**Glycine max LOC100784059 (UBX domain-containing protein)**

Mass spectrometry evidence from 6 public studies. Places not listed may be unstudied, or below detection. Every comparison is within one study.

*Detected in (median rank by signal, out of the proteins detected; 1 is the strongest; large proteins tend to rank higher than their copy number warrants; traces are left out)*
- seed | no. 1200 of 3500 (1 study)
- tempeh (microbial community with Glycine max) | no. 730 of 1100 (1 study)
- leaf | no. 1900 of 7200 (1 study)
- alternative protein food | no. 1500 of 4300 (1 study)
- radicle | no. 1300 of 3100 (1 study)
- root | no. 2800 of 5500 (1 study)

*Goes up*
- roots including hypocotyl of 4-day-old soybean seedlings, cultivar Enrei | flooding (2 days) vs non-flooded, in wild type | 1.9x (n=3)
- roots including hypocotyl of 4-day-old soybean seedlings, flooding-tolerant mutant line | flooding (2 days) vs non-flooded, in mutant line | 1.9x (n=3)